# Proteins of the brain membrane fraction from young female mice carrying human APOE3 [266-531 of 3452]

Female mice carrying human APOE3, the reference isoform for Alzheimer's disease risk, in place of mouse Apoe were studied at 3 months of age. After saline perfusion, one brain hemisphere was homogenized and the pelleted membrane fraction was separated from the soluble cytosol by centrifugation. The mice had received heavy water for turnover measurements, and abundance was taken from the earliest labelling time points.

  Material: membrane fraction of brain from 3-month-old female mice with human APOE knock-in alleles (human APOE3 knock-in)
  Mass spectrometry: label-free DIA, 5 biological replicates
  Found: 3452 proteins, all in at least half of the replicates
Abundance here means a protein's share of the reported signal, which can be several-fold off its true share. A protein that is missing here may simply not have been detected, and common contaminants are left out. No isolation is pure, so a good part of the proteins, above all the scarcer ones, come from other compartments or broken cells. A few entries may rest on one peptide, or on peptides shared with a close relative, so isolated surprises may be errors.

| Gene | Protein name | Share (%) | Seen in | Usual location |
| --- | --- | --- | --- | --- |
| Capzb | F-actin-capping protein subunit beta | 0.059 | 5/5 | cytoplasm and cytoskeleton |
| Myh14 | Myosin-14 | 0.059 | 5/5 |  |
| Cfl1 | Cofilin-1 | 0.059 | 5/5 | nucleus and cytoplasm |
| Rab5a | Ras-related protein Rab-5A | 0.059 | 5/5 | cell membrane and early endosome membrane |
| H2ac21 | Histone H2A type 2-B | 0.059 | 5/5 | nucleus and chromosome |
| Bin1 | Myc box-dependent-interacting protein 1 | 0.058 | 5/5 | nucleus and cytoplasm |
| Igsf8 | Immunoglobulin superfamily member 8 | 0.058 | 5/5 | cell membrane |
| Add2 | Beta-adducin | 0.058 | 5/5 | cytoplasm and cytoskeleton |
| Palm | Paralemmin-1 | 0.058 | 5/5 | cell membrane and cell projection |
| Sncb | Beta-synuclein | 0.058 | 5/5 | cytoplasm |
| Plec | Plectin | 0.057 | 5/5 | cytoplasm and cytoskeleton |
| Anxa6 | Annexin A6 | 0.057 | 5/5 | cytoplasm and melanosome |
| Fus | RNA-binding protein FUS | 0.057 | 5/5 | nucleus |
| Lactb | Serine beta-lactamase-like protein LACTB, mitochondrial | 0.057 | 5/5 | mitochondrion |
| Atp6v1h | V-type proton ATPase subunit H | 0.057 | 5/5 | cytoplasmic vesicle and clathrin-coated vesicle membrane |
| Atp5mk | ATP synthase F(0) complex subunit k, mitochondrial | 0.056 | 5/5 | mitochondrion |
| Myo5a | Unconventional myosin-Va | 0.056 | 5/5 |  |
| Abat | 4-aminobutyrate aminotransferase, mitochondrial | 0.056 | 5/5 | mitochondrion |
| Rap1b | Ras-related protein Rap-1b | 0.056 | 5/5 | cell membrane and cytoplasm |
| Pfn2 | Profilin-2 | 0.055 | 5/5 | cytoplasm and cytoskeleton |
| Mtch2 | Mitochondrial carrier homolog 2 | 0.055 | 5/5 | mitochondrion |
| Cpne6 | Copine-6 | 0.055 | 5/5 | cytoplasm and cell membrane |
| Tubb2b | Tubulin beta-2B chain | 0.055 | 5/5 | cytoplasm and cytoskeleton |
| Atp12a | Potassium-transporting ATPase alpha chain 2 | 0.055 | 5/5 | apical cell membrane |
| Nfasc | Neurofascin | 0.055 | 5/5 | cell membrane |
| Atp5pf | ATP synthase peripheral stalk subunit F6, mitochondrial | 0.054 | 5/5 | mitochondrion |
| Prdx2 | Peroxiredoxin-2 | 0.054 | 5/5 | cytoplasm |
| Lsamp | Limbic system-associated membrane protein | 0.054 | 5/5 | cell membrane |
| Mal2 | Protein MAL2 | 0.054 | 5/5 | cell membrane and apical cell membrane |
| Ap2s1 | AP-2 complex subunit sigma | 0.054 | 5/5 | cell membrane and membrane |
| Prdx1 | Peroxiredoxin-1 | 0.054 | 5/5 | cytoplasm |
| Septin8 | Septin-8 | 0.054 | 5/5 | cytoplasm and cytoskeleton |
| Aldoc | Fructose-bisphosphate aldolase C | 0.054 | 5/5 |  |
| Ndufb3 | NADH dehydrogenase [ubiquinone] 1 beta subcomplex subunit 3 | 0.054 | 5/5 | mitochondrion |
| Ahcyl1 | S-adenosylhomocysteine hydrolase-like protein 1 | 0.054 | 5/5 | endoplasmic reticulum and cytoplasm |
| Hadha | Trifunctional enzyme subunit alpha, mitochondrial | 0.053 | 5/5 | mitochondrion |
| Tpm1 | Tropomyosin alpha-1 chain | 0.053 | 5/5 | cytoplasm and cytoskeleton |
| Arhgdia | Rho GDP-dissociation inhibitor 1 | 0.053 | 5/5 | cytoplasm |
| Amph | Amphiphysin | 0.053 | 5/5 | cytoplasmic vesicle and secretory vesicle |
| Gls | Glutaminase kidney isoform, mitochondrial | 0.053 | 5/5 | mitochondrion and cytoplasm |
| Rpl27a | Large ribosomal subunit protein uL15 | 0.053 | 5/5 | cytoplasm |
| Ddx5 | Probable ATP-dependent RNA helicase DDX5 | 0.052 | 5/5 | nucleus and nucleolus |
| Map1lc3b | Microtubule-associated protein 1 light chain 3 beta | 0.052 | 5/5 | cytoplasmic vesicle and autophagosome membrane |
| Hnrnpu | Heterogeneous nuclear ribonucleoprotein U | 0.052 | 5/5 | nucleus and chromosome |
| Hnrnpd | Heterogeneous nuclear ribonucleoprotein D0 | 0.052 | 5/5 | nucleus and cytoplasm |
| Ndufa11 | NADH dehydrogenase [ubiquinone] 1 alpha subcomplex subunit 11 | 0.052 | 5/5 | mitochondrion |
| Ndufb9 | NADH dehydrogenase [ubiquinone] 1 beta subcomplex subunit 9 | 0.052 | 5/5 | mitochondrion |
| Ndrg2 | Protein NDRG2 | 0.052 | 5/5 | cytoplasm and perinuclear region |
| Rab2a | Ras-related protein Rab-2A | 0.051 | 5/5 | endoplasmic reticulum and melanosome |
| Tmem65 | Transmembrane protein 65 | 0.051 | 5/5 | cell membrane and mitochondrion |
| Camk2d | Calcium/calmodulin-dependent protein kinase type II subunit delta | 0.051 | 5/5 | cell membrane and sarcolemma |
| Arf3 | ADP-ribosylation factor 3 | 0.051 | 5/5 | Golgi and cytoplasm |
| Prkcg | Protein kinase C gamma type | 0.051 | 5/5 | cytoplasm and perinuclear region |
| Hspa5 | Endoplasmic reticulum chaperone BiP | 0.051 | 5/5 | endoplasmic reticulum and melanosome |
| Tomm70 | Mitochondrial import receptor subunit TOM70 | 0.05 | 5/5 | mitochondrion |
| Tagln3 | Transgelin-3 | 0.05 | 5/5 |  |
| Snap91 | Clathrin coat assembly protein AP180 | 0.05 | 5/5 | cell membrane and membrane |
| Rala | Ras-related protein Ral-A | 0.05 | 5/5 | cell membrane and cleavage furrow |
| Ywhah | 14-3-3 protein eta | 0.049 | 5/5 | cytoplasm |
| Dpp6 | A-type potassium channel modulatory protein DPP6 | 0.049 | 5/5 | cell membrane |
| Ppp2r1a | Serine/threonine-protein phosphatase 2A 65 kDa regulatory subunit A alpha isoform | 0.049 | 5/5 | cytoplasm and nucleus |
| Aldh5a1 | Succinate-semialdehyde dehydrogenase, mitochondrial | 0.049 | 5/5 | mitochondrion |
| Tpm3 | Tropomyosin alpha-3 chain | 0.049 | 5/5 | cytoplasm and cytoskeleton |
| Epb41l3 | Band 4.1-like protein 3 | 0.049 | 5/5 | cytoplasm and cytoskeleton |
| Samm50 | Sorting and assembly machinery component 50 homolog | 0.049 | 5/5 | mitochondrion and cytoplasm |
| Idh3g | Isocitrate dehydrogenase [NAD] subunit gamma 1, mitochondrial | 0.049 | 5/5 | mitochondrion |
| Ppp2cb | Serine/threonine-protein phosphatase 2A catalytic subunit beta isoform | 0.048 | 5/5 | cytoplasm and nucleus |
| Map2 | Microtubule-associated protein 2 | 0.048 | 5/5 | cytoplasm and cytoskeleton |
| Vapa | Vesicle-associated membrane protein-associated protein A | 0.048 | 5/5 | endoplasmic reticulum and cell membrane |
| Sod1 | Superoxide dismutase [Cu-Zn] | 0.048 | 5/5 | cytoplasm and nucleus |
| Uchl1 | Ubiquitin carboxyl-terminal hydrolase isozyme L1 | 0.048 | 5/5 | cytoplasm and endoplasmic reticulum |
| Prdx3 | Thioredoxin-dependent peroxide reductase, mitochondrial | 0.048 | 5/5 | mitochondrion and cytoplasm |
| Actr2 | Actin-related protein 2 | 0.048 | 5/5 | cytoplasm and cytoskeleton |
| Ndufa2 | NADH dehydrogenase [ubiquinone] 1 alpha subcomplex subunit 2 | 0.048 | 5/5 | mitochondrion |
| Necap1 | Adaptin ear-binding coat-associated protein 1 | 0.048 | 5/5 | cytoplasmic vesicle and clathrin-coated vesicle membrane |
| Crmp1 | Dihydropyrimidinase-related protein 1 | 0.048 | 5/5 | cytoplasm and cytoskeleton |
| Gna11 | Guanine nucleotide-binding protein subunit alpha-11 | 0.047 | 5/5 | cell membrane and cytoplasm |
| Bcan | Brevican core protein | 0.047 | 5/5 | secreted and extracellular space |
| Myl6 | Myosin light polypeptide 6 | 0.047 | 5/5 |  |
| Nipsnap2 | Protein NipSnap homolog 2 | 0.047 | 5/5 | mitochondrion and cytoplasm |
| Lgi1 | Leucine-rich glioma-inactivated protein 1 | 0.047 | 5/5 | secreted and synapse |
| Septin11 | Septin-11 | 0.047 | 5/5 | cytoplasm and cytoskeleton |
| Suclg1 | Succinate--CoA ligase [ADP/GDP-forming] subunit alpha, mitochondrial | 0.046 | 5/5 | mitochondrion |
| Pclo | Protein piccolo | 0.046 | 5/5 | presynaptic active zone |
| Sirpa | Tyrosine-protein phosphatase non-receptor type substrate 1 | 0.046 | 5/5 | membrane |
| Dlg4 | Disks large homolog 4 | 0.046 | 5/5 | cell membrane and postsynaptic density |
| Rab27b | Ras-related protein Rab-27B | 0.046 | 5/5 | membrane and late endosome |
| Calb1 | Calbindin | 0.046 | 5/5 |  |
| Pak1 | Serine/threonine-protein kinase PAK 1 | 0.046 | 5/5 | cytoplasm and cell junction |
| Tubal3 | Tubulin alpha chain-like 3 | 0.046 | 5/5 | cytoplasm and cytoskeleton |
| Sfxn5 | Sideroflexin-5 | 0.046 | 5/5 | mitochondrion |
| Cdc42 | Cell division control protein 42 homolog | 0.045 | 5/5 | cell membrane and midbody |
| Prkar2b | cAMP-dependent protein kinase type II-beta regulatory subunit | 0.045 | 5/5 | cytoplasm and cell membrane |
| Rab11b | Ras-related protein Rab-11B | 0.045 | 5/5 | recycling endosome membrane and cytoplasmic vesicle |
| Sv2b | Synaptic vesicle glycoprotein 2B | 0.045 | 5/5 | cytoplasmic vesicle and secretory vesicle |
| Syt2 | Synaptotagmin-2 | 0.044 | 5/5 | cytoplasmic vesicle and secretory vesicle |
| Rps3 | Small ribosomal subunit protein uS3 | 0.044 | 5/5 | cytoplasm and nucleus |
| Cadm4 | Cell adhesion molecule 4 | 0.044 | 5/5 | membrane |
| Septin6 | Septin-6 | 0.044 | 5/5 | cytoplasm and cytoskeleton |
| Atp6ap1 | V-type proton ATPase subunit S1 | 0.044 | 5/5 | endoplasmic reticulum and cytoplasmic vesicle |
| Gdi1 | Rab GDP dissociation inhibitor alpha | 0.044 | 5/5 | cytoplasm and Golgi |
| Rpl13 | Large ribosomal subunit protein eL13 | 0.044 | 5/5 | cytoplasm |
| Pllp | Plasmolipin | 0.044 | 5/5 | membrane and cell membrane |
| Rims1 | Regulating synaptic membrane exocytosis protein 1 | 0.043 | 5/5 | cell membrane and synapse |
| Atp1b3 | Sodium/potassium-transporting ATPase subunit beta-3 | 0.043 | 5/5 | apical cell membrane and basolateral cell membrane |
| Hadhb | Trifunctional enzyme subunit beta, mitochondrial | 0.043 | 5/5 | mitochondrion and endoplasmic reticulum |
| Ndufa6 | NADH dehydrogenase [ubiquinone] 1 alpha subcomplex subunit 6 | 0.043 | 5/5 | mitochondrion |
| Rps8 | Small ribosomal subunit protein eS8 | 0.043 | 5/5 | cytoplasm and membrane |
| Opa1 | Dynamin-like GTPase OPA1, mitochondrial | 0.043 | 5/5 | mitochondrion |
| Gnaq | Guanine nucleotide-binding protein G(q) subunit alpha | 0.042 | 5/5 | cell membrane and Golgi |
| Pura | Transcriptional activator protein Pur-alpha | 0.042 | 5/5 | nucleus |
| Slc2a1 | Solute carrier family 2, facilitated glucose transporter member 1 | 0.042 | 5/5 | cell membrane and photoreceptor inner segment |
| Sucla2 | Succinate--CoA ligase [ADP-forming] subunit beta, mitochondrial | 0.042 | 5/5 | mitochondrion |
| Rab14 | Ras-related protein Rab-14 | 0.042 | 5/5 | recycling endosome and early endosome membrane |
| Eif4a2 | Eukaryotic initiation factor 4A-II | 0.042 | 5/5 |  |
| Gap43 | Neuromodulin | 0.042 | 5/5 | cell membrane and cell projection |
| Myh10 | Myosin-10 | 0.042 | 5/5 | cell projection and lamellipodium |
| Mras | Ras-related protein M-Ras | 0.042 | 5/5 | cell membrane |
| Uqcr10 | Cytochrome b-c1 complex subunit 9 | 0.042 | 5/5 | mitochondrion |
| Slc8a2 | Sodium/calcium exchanger 2 | 0.041 | 5/5 | cell membrane and basolateral cell membrane |
| Prkcb | Protein kinase C beta type | 0.041 | 5/5 | cytoplasm and nucleus |
| Rplp2 | Large ribosomal subunit protein P2 | 0.041 | 5/5 |  |
| Sfxn1 | Sideroflexin-1 | 0.041 | 5/5 | mitochondrion |
| Hp1bp3 | Heterochromatin protein 1-binding protein 3 | 0.041 | 5/5 | nucleus and chromosome |
| Cadm2 | Cell adhesion molecule 2 | 0.041 | 5/5 | cell membrane and synapse |
| Arf5 | ADP-ribosylation factor 5 | 0.041 | 5/5 | Golgi and cytoplasm |
| Rab3c | Ras-related protein Rab-3C | 0.041 | 5/5 | cell membrane |
| Hspa12a | Heat shock 70 kDa protein 12A | 0.041 | 5/5 | cytoplasm and nucleus |
| Gsn | Gelsolin | 0.041 | 5/5 | cytoplasm and cytoskeleton |
| H2az1 | Histone H2A.Z | 0.04 | 5/5 | nucleus and chromosome |
| Grm3 | Metabotropic glutamate receptor 3 | 0.04 | 5/5 | cell membrane |
| H3-5 | Histone H3.3C | 0.04 | 5/5 | nucleus and chromosome |
| Slc2a3 | Solute carrier family 2, facilitated glucose transporter member 3 | 0.04 | 5/5 | cell membrane and perikaryon |
| Acot7 | Cytosolic acyl coenzyme A thioester hydrolase | 0.04 | 5/5 | cytoplasm and cytosol |
| Matr3 | Matrin-3 | 0.04 | 5/5 | nucleus |
| Arpc3 | Actin-related protein 2/3 complex subunit 3 | 0.04 | 5/5 | cytoplasm and cytoskeleton |
| Slc25a13 | Electrogenic aspartate/glutamate antiporter SLC25A13, mitochondrial | 0.039 | 5/5 | mitochondrion |
| Rpsa | Small ribosomal subunit protein uS2 | 0.039 | 5/5 | cell membrane and cytoplasm |
| Itpr1 | Inositol 1,4,5-trisphosphate-gated calcium channel ITPR1 | 0.039 | 5/5 | endoplasmic reticulum and cytoplasmic vesicle |
| Ptprz1 | Receptor-type tyrosine-protein phosphatase zeta | 0.039 | 5/5 | cell membrane and secreted |
| Cd81 | CD81 antigen | 0.039 | 5/5 | cell membrane and basolateral cell membrane |
| Rps25 | Small ribosomal subunit protein eS25 | 0.039 | 5/5 | cytoplasm |
| Ilf3 | Interleukin enhancer-binding factor 3 | 0.039 | 5/5 | nucleus and nucleolus |
| Synpo | Synaptopodin | 0.039 | 5/5 | cytoplasm and cytoskeleton |
| Snca | Alpha-synuclein | 0.038 | 5/5 | cytoplasm and membrane |
| Atp6v1f | V-type proton ATPase subunit F | 0.038 | 5/5 | cytoplasmic vesicle and secretory vesicle |
| Hnrnpc | Heterogeneous nuclear ribonucleoproteins C1/C2 | 0.038 | 5/5 | nucleus |
| Oxct1 | Succinyl-CoA:3-ketoacid coenzyme A transferase 1, mitochondrial | 0.038 | 5/5 | mitochondrion |
| Ndufa1 | NADH dehydrogenase [ubiquinone] 1 alpha subcomplex subunit 1 | 0.038 | 5/5 | mitochondrion |
| Wdr1 | WD repeat-containing protein 1 | 0.038 | 5/5 | cytoplasm and cytoskeleton |
| Ak1 | Adenylate kinase isoenzyme 1 | 0.038 | 5/5 | cytoplasm |
| Mtnd5 | NADH-ubiquinone oxidoreductase chain 5 | 0.038 | 5/5 | mitochondrion |
| Cyfip2 | Cytoplasmic FMR1-interacting protein 2 | 0.038 | 5/5 | cytoplasm and nucleus |
| Epb41l1 | Band 4.1-like protein 1 | 0.038 | 5/5 | cytoplasm and cytoskeleton |
| Cntnap1 | Contactin-associated protein 1 | 0.037 | 5/5 | membrane and cell junction |
| Calr | Calreticulin | 0.037 | 5/5 | endoplasmic reticulum and cytoplasm |
| Ube2n | Ubiquitin-conjugating enzyme E2 N | 0.037 | 5/5 | nucleus and cytoplasm |
| Canx | Calnexin | 0.037 | 5/5 | endoplasmic reticulum and mitochondrion |
| Camk2g | Calcium/calmodulin-dependent protein kinase type II subunit gamma | 0.037 | 5/5 | sarcoplasmic reticulum membrane |
| Atp6v1c1 | V-type proton ATPase subunit C 1 | 0.037 | 5/5 | cytoplasmic vesicle and secretory vesicle |
| Hepacam | Hepatic and glial cell adhesion molecule | 0.037 | 5/5 | cytoplasm and cell membrane |
| Baiap2 | BAR/IMD domain-containing adapter protein 2 | 0.037 | 5/5 | cytoplasm and membrane |
| Prdx6 | Peroxiredoxin-6 | 0.037 | 5/5 | cytoplasm and lysosome |
| Rps18 | Small ribosomal subunit protein uS13 | 0.037 | 5/5 | cytoplasm |
| Dync1h1 | Cytoplasmic dynein 1 heavy chain 1 | 0.037 | 5/5 | cytoplasm and cytoskeleton |
| Rpl18 | Large ribosomal subunit protein eL18 | 0.037 | 5/5 | cytoplasm and cytosol |
| Kras | GTPase KRas | 0.037 | 5/5 | cell membrane and endomembrane system |
| Phyhipl | Phytanoyl-CoA hydroxylase-interacting protein-like | 0.036 | 5/5 |  |
| Mtatp8 | ATP synthase F(0) complex subunit 8 | 0.036 | 5/5 | mitochondrion |
| Rpl22 | Large ribosomal subunit protein eL22 | 0.036 | 5/5 | cytoplasm |
| Mtcl3 | Microtubule cross-linking factor 3 | 0.036 | 5/5 | membrane |
| Ctnna2 | Catenin alpha-2 | 0.035 | 5/5 | cell membrane and cytoplasm |
| Mgst3 | Glutathione S-transferase 3, mitochondrial | 0.035 | 5/5 | mitochondrion |
| Endod1 | Endonuclease domain-containing 1 protein | 0.035 | 5/5 | secreted |
| H2bc26 | Histone H2B type 3-B | 0.035 | 3/5 | nucleus and chromosome |
| Rab6a | Ras-related protein Rab-6A | 0.035 | 5/5 | Golgi and cytoplasmic vesicle |
| Ttyh1 | Protein tweety homolog 1 | 0.035 | 5/5 | cell membrane |
| Rpl14 | Large ribosomal subunit protein eL14 | 0.035 | 5/5 | cytoplasm |
| Hspa2 | Heat shock-related 70 kDa protein 2 | 0.035 | 5/5 | cytoplasm and cytoskeleton |
| Rplp1 | Large ribosomal subunit protein P1 | 0.034 | 5/5 |  |
| Pdhx | Pyruvate dehydrogenase protein X component, mitochondrial | 0.034 | 5/5 | mitochondrion |
| Pc | Pyruvate carboxylase, mitochondrial | 0.034 | 5/5 | mitochondrion |
| Mtch1 | Mitochondrial carrier homolog 1 | 0.034 | 5/5 | mitochondrion |
| Syne1 | Nesprin-1 | 0.034 | 5/5 | nucleus and cytoplasm |
| Gnb2 | Guanine nucleotide-binding protein G(I)/G(S)/G(T) subunit beta-2 | 0.034 | 5/5 | cytoplasm and perinuclear region |
| Qdpr | Dihydropteridine reductase | 0.034 | 5/5 |  |
| Letm1 | Mitochondrial proton/calcium exchanger protein | 0.034 | 5/5 | mitochondrion |
| Ppp3r1 | Calcineurin subunit B type 1 | 0.033 | 5/5 | cytoplasm and cytosol |
| Sccpdh | Saccharopine dehydrogenase-like oxidoreductase | 0.033 | 5/5 |  |
| Atp6v1g2 | V-type proton ATPase subunit G 2 | 0.033 | 5/5 | melanosome and cytoplasmic vesicle |
| Dpp10 | Inactive dipeptidyl peptidase 10 | 0.033 | 5/5 | cell membrane |
| Ldha | L-lactate dehydrogenase A chain | 0.033 | 5/5 | cytoplasm |
| Kcna1 | Potassium voltage-gated channel subfamily A member 1 | 0.033 | 5/5 | cell membrane and cell projection |
| Adam23 | Disintegrin and metalloproteinase domain-containing protein 23 | 0.033 | 5/5 | cell membrane and secreted |
| Myl12b | Myosin regulatory light chain 12B | 0.033 | 5/5 |  |
| Rpl7 | Large ribosomal subunit protein uL30 | 0.033 | 5/5 | cytoplasm |
| Prrt2 | Proline-rich transmembrane protein 2 | 0.033 | 5/5 | cell membrane and presynaptic cell membrane |
| Pvalb | Parvalbumin alpha | 0.033 | 5/5 |  |
| Gdap1 | Ganglioside-induced differentiation-associated protein 1 | 0.033 | 5/5 | mitochondrion and cytoplasm |
| Plpp3 | Phospholipid phosphatase 3 | 0.032 | 5/5 | cell membrane and basolateral cell membrane |
| Rph3a | Rabphilin-3A | 0.032 | 5/5 | cytoplasmic vesicle and secretory vesicle |
| Gstp1 | Glutathione S-transferase P 1 | 0.032 | 5/5 | cytoplasm and mitochondrion |
| Prxl2a | Peroxiredoxin-like 2A | 0.032 | 5/5 | cytoplasm and secreted |
| Mtnd4 | NADH-ubiquinone oxidoreductase chain 4 | 0.032 | 5/5 | mitochondrion |
| Scamp5 | Secretory carrier-associated membrane protein 5 | 0.032 | 5/5 | cell membrane and Golgi |
| Vamp1 | Vesicle-associated membrane protein 1 | 0.032 | 5/5 | cytoplasmic vesicle and secretory vesicle |
| Hnrnpdl | Heterogeneous nuclear ribonucleoprotein D-like | 0.032 | 5/5 | nucleus and cytoplasm |
| Pfkm | ATP-dependent 6-phosphofructokinase, muscle type | 0.032 | 5/5 | cytoplasm and cell projection |
| Fkbp1a | Peptidyl-prolyl cis-trans isomerase FKBP1A | 0.032 | 5/5 | cytoplasm and cytosol |
| Rufy3 | Protein RUFY3 | 0.032 | 5/5 | cytoplasm and endomembrane system |
| Stx12 | Syntaxin-12 | 0.032 | 5/5 | endosome membrane and Golgi |
| Dynll2 | Dynein light chain 2, cytoplasmic | 0.032 | 5/5 | cytoplasm and cytoskeleton |
| Lmna | Prelamin-A/C | 0.031 | 5/5 | nucleus and nucleoplasm |
| Pdia3 | Protein disulfide-isomerase A3 | 0.031 | 5/5 | endoplasmic reticulum and melanosome |
| Ywhab | 14-3-3 protein beta/alpha | 0.031 | 5/5 | cytoplasm and melanosome |
| Psd | PH and SEC7 domain-containing protein 1 | 0.031 | 5/5 | cell membrane and cell projection |
| Prkacb | cAMP-dependent protein kinase catalytic subunit beta | 0.031 | 5/5 | cytoplasm and cell membrane |
| Atp6v1d | V-type proton ATPase subunit D | 0.031 | 5/5 | membrane and cytoplasmic vesicle |
| Rap2b | Ras-related protein Rap-2b | 0.031 | 5/5 | recycling endosome membrane |
| Nras | GTPase NRas | 0.031 | 5/5 | cell membrane and Golgi |
| Slc12a2 | Solute carrier family 12 member 2 | 0.031 | 5/5 | basolateral cell membrane |
| Marcks | Myristoylated alanine-rich C-kinase substrate | 0.031 | 5/5 | cell membrane and cytoplasm |
| Opalin | Opalin | 0.031 | 5/5 | cell membrane |
| Rps16 | Small ribosomal subunit protein uS9 | 0.031 | 5/5 | cytoplasm and nucleus |
| Psip1 | PC4 and SFRS1-interacting protein | 0.031 | 5/5 | nucleus |
| Gng2 | Guanine nucleotide-binding protein G(I)/G(S)/G(O) subunit gamma-2 | 0.031 | 5/5 | cell membrane |
| Cdh13 | Cadherin-13 | 0.031 | 5/5 | cell membrane and cytoplasm |
| Atl1 | Atlastin-1 | 0.031 | 5/5 | endoplasmic reticulum and Golgi |
| Ddx39b | Spliceosome RNA helicase Ddx39b | 0.031 | 5/5 | nucleus and cytoplasm |
| Rps10 | Small ribosomal subunit protein eS10 | 0.031 | 5/5 | cytoplasm and nucleus |
| Rpl6 | Large ribosomal subunit protein eL6 | 0.031 | 5/5 | cytoplasm and cytosol |
| Bsn | Protein bassoon | 0.03 | 5/5 | cytoplasm and presynaptic active zone |
| Snap47 | Synaptosomal-associated protein 47 | 0.03 | 5/5 | endomembrane system and cytoplasm |
| Etfa | Electron transfer flavoprotein subunit alpha, mitochondrial | 0.03 | 5/5 | mitochondrion |
| Gria2 | Glutamate receptor 2 | 0.03 | 5/5 | cell membrane and postsynaptic cell membrane |
| Dnm1l | Dynamin-1-like protein | 0.03 | 5/5 | cytoplasm and cytosol |
| Pygb | Glycogen phosphorylase, brain form | 0.03 | 5/5 |  |
| Dnm2 | Dynamin-2 | 0.03 | 5/5 | cytoplasm and cytoskeleton |
| Cacna2d1 | Voltage-dependent calcium channel subunit alpha-2/delta-1 | 0.03 | 5/5 | membrane and cell membrane |
| Atp4a | Potassium-transporting ATPase alpha chain 1 | 0.03 | 5/5 | apical cell membrane |
| Actr3b | Actin-related protein 3B | 0.03 | 5/5 | cytoplasm and cytoskeleton |
| Cisd2 | CDGSH iron-sulfur domain-containing protein 2 | 0.03 | 3/5 | endoplasmic reticulum and mitochondrion |
| Rbmxl1 | RNA binding motif protein, X-linked-like-1 | 0.03 | 5/5 | nucleus |
| Ywhaq | 14-3-3 protein theta | 0.03 | 5/5 | cytoplasm |
| Pacsin1 | Protein kinase C and casein kinase substrate in neurons protein 1 | 0.03 | 5/5 | cytoplasm and cell projection |
| Aak1 | AP2-associated protein kinase 1 | 0.03 | 5/5 | cell membrane and membrane |
| Ncam2 | Neural cell adhesion molecule 2 | 0.03 | 5/5 | cell membrane |
| Hnrnpm | Heterogeneous nuclear ribonucleoprotein M | 0.03 | 5/5 | nucleus |
| Actr1b | Beta-centractin | 0.03 | 5/5 | cytoplasm and cytoskeleton |
| Pafah1b2 | Platelet-activating factor acetylhydrolase IB subunit alpha2 | 0.03 | 5/5 | cytoplasm |
| Rpl4 | Large ribosomal subunit protein uL4 | 0.029 | 5/5 | cytoplasm |
| Myo18a | Unconventional myosin-XVIIIa | 0.029 | 5/5 | Golgi and cytoplasm |
| Rap1a | Ras-related protein Rap-1A | 0.029 | 5/5 | cell membrane and cell junction |
| Maoa | Amine oxidase [flavin-containing] A | 0.029 | 5/5 | mitochondrion |
| Dnm3 | Dynamin-3 | 0.029 | 5/5 | cytoplasm and cytoskeleton |
| Rps28 | Small ribosomal subunit protein eS28 | 0.029 | 5/5 | cytoplasm and cytosol |
| Uba1 | Ubiquitin-like modifier-activating enzyme 1 | 0.029 | 5/5 | cytoplasm and mitochondrion |
| Mtnd1 | NADH-ubiquinone oxidoreductase chain 1 | 0.029 | 5/5 | mitochondrion |
| Dclk1 | Serine/threonine-protein kinase DCLK1 | 0.029 | 5/5 |  |
| Gdap1l1 | Ganglioside-induced differentiation-associated protein 1-like 1 | 0.029 | 5/5 |  |
| Vcp | Transitional endoplasmic reticulum ATPase | 0.029 | 5/5 | cytoplasm and cytosol |
| Ncdn | Neurochondrin | 0.029 | 5/5 | cytoplasm and cytosol |
| Hpcal4 | Hippocalcin-like protein 4 | 0.029 | 5/5 |  |
| Gatd3 | Glutamine amidotransferase-like class 1 domain-containing protein 3, mitochondrial | 0.029 | 5/5 | mitochondrion |
| Gna13 | Guanine nucleotide-binding protein subunit alpha-13 | 0.029 | 5/5 | membrane and melanosome |
| Lin7c | Protein lin-7 homolog C | 0.029 | 4/5 | cell membrane and basolateral cell membrane |